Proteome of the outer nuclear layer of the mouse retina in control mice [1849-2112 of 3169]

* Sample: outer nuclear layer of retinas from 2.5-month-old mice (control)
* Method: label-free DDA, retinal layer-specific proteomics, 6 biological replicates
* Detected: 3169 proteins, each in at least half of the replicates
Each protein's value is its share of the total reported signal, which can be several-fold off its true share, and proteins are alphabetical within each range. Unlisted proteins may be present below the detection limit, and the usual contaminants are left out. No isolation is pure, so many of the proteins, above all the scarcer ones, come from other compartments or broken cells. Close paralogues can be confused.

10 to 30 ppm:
gene	description	usual location
Abcb8	Mitochondrial potassium channel ATP-binding subunit	mitochondrion
Abce1	ATP-binding cassette sub-family E member 1	cytoplasm and mitochondrion
Abi1	Abl interactor 1	cytoplasm and nucleus
Acp6	Lysophosphatidic acid phosphatase type 6	mitochondrion
Actr10	Actin-related protein 10	cytoplasm and cytoskeleton
Acyp2	Acylphosphatase-2	
Afg3l2	Mitochondrial inner membrane m-AAA protease component AFG3L2	mitochondrion
Ago3	Protein argonaute-3	cytoplasm and p-body
Aimp2	Aminoacyl tRNA synthase complex-interacting multifunctional protein 2	cytoplasm and cytosol
Aldh5a1	Succinate-semialdehyde dehydrogenase, mitochondrial	mitochondrion
Ankrd33b	Ankyrin repeat domain-containing protein 33B	
Anxa1	Annexin A1	nucleus and cytoplasm
Ap3m2	AP-3 complex subunit mu-2	Golgi and cytoplasmic vesicle membrane
Apool	MICOS complex subunit Mic27	mitochondrion
Arb2a	Cotranscriptional regulator ARB2A	nucleus and cytoplasm
Arf5	ADP-ribosylation factor 5	Golgi and cytoplasm
Arhgap10	Rho GTPase-activating protein 10	cytoplasm and perinuclear region
Arih1	E3 ubiquitin-protein ligase ARIH1	cytoplasm and nucleus
Arih2	E3 ubiquitin-protein ligase ARIH2	nucleus and cytoplasm
Arl8b	ADP-ribosylation factor-like protein 8B	late endosome membrane and lysosome
Arxes2	Adipocyte-related X-chromosome expressed sequence 2	endoplasmic reticulum
Atp2b4	Plasma membrane calcium-transporting ATPase 4	membrane and cell projection
Atp5if1	ATPase inhibitor, mitochondrial	mitochondrion
Atp6v1f	V-type proton ATPase subunit F	cytoplasmic vesicle and secretory vesicle
Blvrb	Flavin reductase (NADPH)	cytoplasm
Bphl	Serine hydrolase BPHL	mitochondrion
Brd2	Bromodomain-containing protein 2	nucleus and chromosome
Brd9	Bromodomain-containing protein 9	nucleus
Camk2g	Calcium/calmodulin-dependent protein kinase type II subunit gamma	sarcoplasmic reticulum membrane
Cdc16	Cell division cycle protein 16 homolog	
Cdc40	Pre-mRNA-processing factor 17	nucleus
Cdipt	CDP-diacylglycerol--inositol 3-phosphatidyltransferase	endoplasmic reticulum and cell membrane
Cdk19	Cyclin-dependent kinase 19	cytoplasm and perinuclear region
Cdk9	Cyclin-dependent kinase 9	nucleus and cytoplasm
Cdkn1b	Cyclin-dependent kinase inhibitor 1B	nucleus and cytoplasm
Cdr2	Cerebellar degeneration-related protein 2	
Celf1	CUGBP Elav-like family member 1	nucleus and cytoplasm
Chchd3	MICOS complex subunit Mic19	mitochondrion and cytoplasm
Chlsn	Cholesin	secreted
Chmp2a	Charged multivesicular body protein 2a	late endosome membrane and cytoplasm
Clip1	CAP-Gly domain-containing linker protein 1	cytoplasm and cytoskeleton
Cltb	Clathrin light chain B	cytoplasmic vesicle membrane and membrane
Clu	Clusterin	secreted and nucleus
Cntfr	Ciliary neurotrophic factor receptor subunit alpha	cell membrane
Cntn1	Contactin-1	cell membrane
Cox6c	Cytochrome c oxidase subunit 6C	mitochondrion
Cpe	Carboxypeptidase E	cytoplasmic vesicle and secretory vesicle
Cplx3	Complexin-3	synapse and cell membrane
Cpped1	Serine/threonine-protein phosphatase CPPED1	cytoplasm
Csnk1a1	Casein kinase I isoform alpha	cytoplasm and cytoskeleton
Cstf3	Cleavage stimulation factor subunit 3	nucleus
Ctif	CBP80/20-dependent translation initiation factor	cytoplasm and perinuclear region
Cul1	Cullin-1	
Cul4a	Cullin-4A	
Cul4b	Cullin-4B	cytoplasm and nucleus
Custos	Protein CUSTOS	nucleus
Dctn6	Dynactin subunit 6	cytoplasm and cytoskeleton
Dnaja4	DnaJ homolog subfamily A member 4	membrane
Dnajb4	DnaJ homolog subfamily B member 4	cytoplasm and cell membrane
Dnajc11	DnaJ homolog subfamily C member 11	mitochondrion
Drg1	Developmentally-regulated GTP-binding protein 1	nucleus and cytoplasm
Dusp3	Dual specificity protein phosphatase 3	nucleus and cytoplasm
Dynlt1	Dynein light chain Tctex-type 1	Golgi and cytoplasm
Ebp	3-beta-hydroxysteroid-Delta(8),Delta(7)-isomerase	endoplasmic reticulum and nucleus
Eci1	Enoyl-CoA delta isomerase 1, mitochondrial	mitochondrion
Eed	Polycomb protein EED	nucleus and chromosome
Ehd3	EH domain-containing protein 3	recycling endosome membrane and cell membrane
Eif2a	Eukaryotic translation initiation factor 2A	
Eif2b4	Translation initiation factor eIF2B subunit delta	cytoplasm and cytosol
Eif2b5	Translation initiation factor eIF2B subunit epsilon	cytoplasm and cytosol
Eif3e	Eukaryotic translation initiation factor 3 subunit E	cytoplasm and nucleus
Eif4g1	Eukaryotic translation initiation factor 4 gamma 1	cytoplasm and nucleus
Erp29	Endoplasmic reticulum resident protein 29	endoplasmic reticulum and melanosome
Etfdh	Electron transfer flavoprotein-ubiquinone oxidoreductase, mitochondrial	mitochondrion
Exosc7	Exosome complex exonuclease RRP42	nucleus and nucleolus
Exosc8	Exosome complex component RRP43	cytoplasm and nucleus
Exosc9	Exosome complex component RRP45	cytoplasm and nucleus
Faah	Fatty-acid amide hydrolase 1	endoplasmic reticulum and Golgi
Faf1	FAS-associated factor 1	nucleus
Fahd2a	Oxaloacetate tautomerase Fahd2a, mitochondrial	mitochondrion
Fam177a1	Protein FAM177A1	
Fam32a	Protein FAM32A	nucleus
Fcsk	L-fucose kinase	
Fhl1	Four and a half LIM domains protein 1	cytoplasm and nucleus
Fip1l1	Pre-mRNA 3'-end-processing factor FIP1	nucleus
Fn3krp	Ketosamine-3-kinase	
Ftl1	Ferritin light chain 1	cytoplasm and cytoplasmic vesicle
Gatd1	Glutamine amidotransferase-like class 1 domain-containing protein 1	secreted and early endosome
Ggt7	Glutathione hydrolase 7	membrane
Glb1l2	Beta-galactosidase-1-like protein 2	secreted
Gmeb1	Glucocorticoid modulatory element-binding protein 1	nucleus and cytoplasm
Gmeb2	Glucocorticoid modulatory element-binding protein 2	nucleus and cytoplasm
Gmfb	Glia maturation factor beta	
Gna13	Guanine nucleotide-binding protein subunit alpha-13	membrane and melanosome
Gnl1	Guanine nucleotide-binding protein-like 1	
Gnl3	Guanine nucleotide-binding protein-like 3	nucleus and nucleolus
Gns	N-acetylglucosamine-6-sulfatase	lysosome
Gpalpp1	GPALPP motifs-containing protein 1	
Gpd1l	Glycerol-3-phosphate dehydrogenase 1-like protein	cytoplasm
Gpr107	Protein GPR107	cell membrane and Golgi
Gsk3b	Glycogen synthase kinase-3 beta	cytoplasm and nucleus
Gys1	Glycogen [starch] synthase, muscle	
Hexim1	Protein HEXIM1	nucleus and cytoplasm
Hsd17b8	(3R)-3-hydroxyacyl-CoA dehydrogenase	mitochondrion
Hspa12a	Heat shock 70 kDa protein 12A	cytoplasm and nucleus
Ift140	Intraflagellar transport protein 140 homolog	cytoplasm and cytoskeleton
Igbp1	Immunoglobulin-binding protein 1	cytoplasm
Igf1r	Insulin-like growth factor 1 receptor	cell membrane
IntS13	Integrator complex subunit 13	nucleus and cytoplasm
Jmy	Junction-mediating and -regulatory protein	nucleus and cytoplasmic vesicle
Kcnj13	Inward rectifier potassium channel 13	membrane and cell membrane
Kif1a	Kinesin-like protein KIF1A	cytoplasm and cytoskeleton
Kif21a	Kinesin-like protein KIF21A	cytoplasm and cytoskeleton
Kif3a	Kinesin-like protein KIF3A	cytoplasm and cytoskeleton
Kifap3	Kinesin-associated protein 3	
Kifbp	KIF-binding protein	cytoplasm and cytoskeleton
Klc1	Kinesin light chain 1	cell projection and growth cone
Klhl18	Kelch-like protein 18	
Kmt5c	Histone-lysine N-methyltransferase KMT5C	nucleus and chromosome
Lactb2	Endoribonuclease LACTB2	mitochondrion
Lamp2	Lysosome-associated membrane glycoprotein 2	lysosome and endosome membrane
Lbr	Delta(14)-sterol reductase LBR	nucleus and cytoplasm
Lhpp	Phospholysine phosphohistidine inorganic pyrophosphate phosphatase	cytoplasm and nucleus
Llgl1	Lethal(2) giant larvae protein homolog 1	early endosome membrane and Golgi
Lmna	Prelamin-A/C	nucleus and nucleoplasm
Lsm7	U6 snRNA-associated Sm-like protein LSm7	nucleus
Maz	Myc-associated zinc finger protein	nucleus
Mesd	LRP chaperone MESD	endoplasmic reticulum
Mettl14	N(6)-adenosine-methyltransferase non-catalytic subunit METTL14	nucleus
Mfap1b	Microfibrillar-associated protein 1B	nucleus
Mien1	Migration and invasion enhancer 1	cytoplasm and cytosol
Mrgbp	MRG/MORF4L-binding protein	nucleus
Msh6	DNA mismatch repair protein Msh6	nucleus and chromosome
Mthfd1l	Monofunctional C1-tetrahydrofolate synthase, mitochondrial	mitochondrion
Mtx2	Metaxin-2	mitochondrion
Myo5a	Unconventional myosin-Va	
Naa25	N-alpha-acetyltransferase 25, NatB auxiliary subunit	cytoplasm
Ndufa13	NADH dehydrogenase [ubiquinone] 1 alpha subcomplex subunit 13	mitochondrion and nucleus
Ndufa6	NADH dehydrogenase [ubiquinone] 1 alpha subcomplex subunit 6	mitochondrion
Ndufb5	NADH dehydrogenase [ubiquinone] 1 beta subcomplex subunit 5, mitochondrial	mitochondrion
Nedd8	Ubiquitin-like protein NEDD8	nucleus
Negr1	Neuronal growth regulator 1	cell membrane
Nelfa	Negative elongation factor A	nucleus
Nipsnap2	Protein NipSnap homolog 2	mitochondrion and cytoplasm
Nol7	U3 small nucleolar RNA-associated protein NOL7	nucleus and nucleolus
Nploc4	Nuclear protein localization protein 4 homolog	cytoplasm and cytosol
Nqo2	Ribosyldihydronicotinamide dehydrogenase [quinone]	cytoplasm
Nt5c3a	Cytosolic 5'-nucleotidase 3A	cytoplasm
Nudt5	ADP-sugar pyrophosphatase	nucleus
Nup214	Nuclear pore complex protein Nup214	nucleus and nuclear pore complex
Nup58	Nucleoporin p58/p45	nucleus and nuclear pore complex
Nup98	Nuclear pore complex protein Nup98-Nup96	nucleus and nuclear pore complex
Nxnl2	Nucleoredoxin-like protein 2	
Ogfr	Opioid growth factor receptor	cytoplasm and nucleus
Osbp	Oxysterol-binding protein 1	cytoplasm and cytosol
Oxsr1	Serine/threonine-protein kinase OSR1	cytoplasm
Papss1	Bifunctional 3'-phosphoadenosine 5'-phosphosulfate synthase 1	
Pcca	Propionyl-CoA carboxylase alpha chain, mitochondrial	mitochondrion
Pdia5	Protein disulfide-isomerase A5	endoplasmic reticulum
Pfdn2	Prefoldin subunit 2	nucleus and cytoplasm
Pgm3	Phosphoacetylglucosamine mutase	
Pih1d1	PIH1 domain-containing protein 1	nucleus
Pla2r1	Secretory phospholipase A2 receptor	cell membrane and secreted
Plch2	1-phosphatidylinositol 4,5-bisphosphate phosphodiesterase eta-2	cytoplasm and cell membrane
Pogz	Pogo transposable element with ZNF domain	nucleus and chromosome
Pold3	DNA polymerase delta subunit 3	cytoplasm and nucleus
Ppig	Peptidyl-prolyl cis-trans isomerase G	nucleus
Ppp1cb	Serine/threonine-protein phosphatase PP1-beta catalytic subunit	cytoplasm and nucleus
Ppp2r5c	Serine/threonine-protein phosphatase 2A 56 kDa regulatory subunit gamma isoform	nucleus and chromosome
Ppp3cc	Serine/threonine-protein phosphatase 2B catalytic subunit gamma isoform	mitochondrion
Ppt2	Lysosomal thioesterase PPT2	lysosome
Pqbp1	Polyglutamine-binding protein 1	nucleus and cytoplasmic granule
Prom1	Prominin-1	apical cell membrane and cell projection
Psap	Prosaposin	secreted and lysosome
Psmd9	26S proteasome non-ATPase regulatory subunit 9	
Psph	Phosphoserine phosphatase	cytoplasm and cytosol
Pter	N-acetyltaurine hydrolase	cytoplasm and cytosol
Pygl	Glycogen phosphorylase, liver form	cytoplasm and cytosol
Rab21	Ras-related protein Rab-21	endoplasmic reticulum and Golgi
Rab28	Ras-related protein Rab-28	cell membrane and cytoplasm
Rab39b	Ras-related protein Rab-39B	cell membrane and cytoplasmic vesicle membrane
Rab5b	Ras-related protein Rab-5B	cell membrane and early endosome membrane
Rap1a	Ras-related protein Rap-1A	cell membrane and cell junction
Rap1b	Ras-related protein Rap-1b	cell membrane and cytoplasm
Rasgrf2	Ras-specific guanine nucleotide-releasing factor 2	cytoplasm and cell membrane
Rax	Retinal homeobox protein Rx	nucleus
Rbm12b1	RNA-binding protein 12B-A	
Rcn1	Reticulocalbin-1	endoplasmic reticulum
Rfc1	Replication factor C subunit 1	nucleus
Rfc4	Replication factor C subunit 4	nucleus
Rgs6	Regulator of G-protein signaling 6	cytoplasm and cytosol
Rilp	Rab-interacting lysosomal protein	late endosome membrane and lysosome
Rimoc1	RAB7A-interacting MON1-CCZ1 complex subunit 1	cytoplasm and cytosol
Ring1	E3 ubiquitin-protein ligase RING1	nucleus
Rp2	Protein XRP2	cell membrane and cell projection
Rpa2	Replication protein A 32 kDa subunit	nucleus and pml body
Rpgrip1	X-linked retinitis pigmentosa GTPase regulator-interacting protein 1	cell projection and cilium
Rraga	Ras-related GTP-binding protein A	cytoplasm and nucleus
Rragc	Ras-related GTP-binding protein C	cytoplasm and nucleus
Rrp9	U3 small nucleolar RNA-interacting protein 2	nucleus and nucleolus
Rrs1	Ribosome biogenesis regulatory protein homolog	nucleus and nucleolus
Rsbn1	Lysine-specific demethylase 9	nucleus
Rsrc2	Arginine/serine-rich coiled-coil protein 2	
Sap30bp	SAP30-binding protein	nucleus
Scfd1	Sec1 family domain-containing protein 1	cytoplasm and endoplasmic reticulum
Sdf2	Stromal cell-derived factor 2	secreted
Sdr39u1	Epimerase family protein SDR39U1	
Sec23ip	SEC23-interacting protein	cytoplasmic vesicle and copii-coated vesicle membrane
Sephs1	Selenide, water dikinase 1	cell membrane and nucleus
Sephs2	Selenide, water dikinase 2	
Sf3b5	Splicing factor 3B subunit 5	nucleus
Sfxn5	Sideroflexin-5	mitochondrion
Shmt2	Serine hydroxymethyltransferase, mitochondrial	mitochondrion and cytoplasm
Sigmar1	Sigma non-opioid intracellular receptor 1	nucleus and cytoplasmic vesicle
Sipa1l3	Signal-induced proliferation-associated 1-like protein 3	apical cell membrane
Slc16a3	Monocarboxylate transporter 4	cell membrane and basolateral cell membrane
Slc1a4	Neutral amino acid transporter A	membrane and melanosome
Slc25a25	Mitochondrial adenyl nucleotide antiporter SLC25A25	mitochondrion
Slc7a5	Large neutral amino acids transporter small subunit 1	apical cell membrane and cell membrane
Snx1	Sorting nexin-1	endosome membrane and Golgi
Snx6	Sorting nexin-6	early endosome membrane and cytoplasmic vesicle
Spag9	C-Jun-amino-terminal kinase-interacting protein 4	cytoplasm and perinuclear region
Srbd1	S1 RNA-binding domain-containing protein 1	
Sri	Sorcin	cytoplasm and sarcoplasmic reticulum membrane
Srp14	Signal recognition particle 14 kDa protein	cytoplasm
Stard7	StAR-related lipid transfer protein 7, mitochondrial	mitochondrion
Syne1	Nesprin-1	nucleus and cytoplasm
Taf5	Transcription initiation factor TFIID subunit 5	nucleus
Tapt1	Transmembrane anterior posterior transformation protein 1	cytoplasm and cytoskeleton
Tbl1x	F-box-like/WD repeat-containing protein TBL1X	nucleus
Tecr	Very-long-chain enoyl-CoA reductase	endoplasmic reticulum
Thy1	Thy-1 membrane glycoprotein	cell membrane
Tlcd3b	Ceramide synthase	Golgi and endoplasmic reticulum
Tmcc2	Transmembrane and coiled-coil domains protein 2	endoplasmic reticulum
Tmem30a	Cell cycle control protein 50A	membrane and cell membrane
Tnr	Tenascin-R	secreted and extracellular space
Tnrc6b	Trinucleotide repeat-containing gene 6B protein	cytoplasm and p-body
Tom1l2	TOM1-like protein 2	
Tor1aip1	Torsin-1A-interacting protein 1	nucleus
Tpmt	Thiopurine S-methyltransferase	cytoplasm
Trim24	Transcription intermediary factor 1-alpha	nucleus and cytoplasm
Trip12	E3 ubiquitin-protein ligase TRIP12	nucleus and nucleoplasm
Trmt5	tRNA (guanine(37)-N(1))-methyltransferase	mitochondrion and nucleus
Tuba8	Tubulin alpha-8 chain	cytoplasm and cytoskeleton
Tusc3	Dolichyl-diphosphooligosaccharide--protein glycosyltransferase subunit TUSC3	endoplasmic reticulum
Txndc17	Thioredoxin domain-containing protein 17	cytoplasm
Uba6	Ubiquitin-like modifier-activating enzyme 6	
Ubap2l	Ubiquitin-associated protein 2-like	nucleus and chromosome
Ube2v2	Ubiquitin-conjugating enzyme E2 variant 2	
Ubxn1	UBX domain-containing protein 1	cytoplasm
Ubxn4	UBX domain-containing protein 4	endoplasmic reticulum and nucleus
Uck1	Uridine-cytidine kinase 1	
Uckl1	Uridine-cytidine kinase-like 1	cytoplasm and nucleus
Upf2	Regulator of nonsense transcripts 2	cytoplasm and perinuclear region
Usp47	Ubiquitin carboxyl-terminal hydrolase 47	cytoplasm
Vps26b	Vacuolar protein sorting-associated protein 26B	cytoplasm and membrane
Vps45	Vacuolar protein sorting-associated protein 45	Golgi and endosome membrane
Washc2	WASH complex subunit 2	early endosome membrane and cell membrane
Wdr54	WD repeat-containing protein 54	vesicle and cytoplasm
Wdr89	WD repeat-containing protein 89	
Wfs1	Wolframin	endoplasmic reticulum and cytoplasmic vesicle
Wwox	WW domain-containing oxidoreductase	cytoplasm and nucleus
Ykt6	Synaptobrevin homolog YKT6	cytoplasm and cytosol
Zc3h4	Zinc finger CCCH domain-containing protein 4	chromosome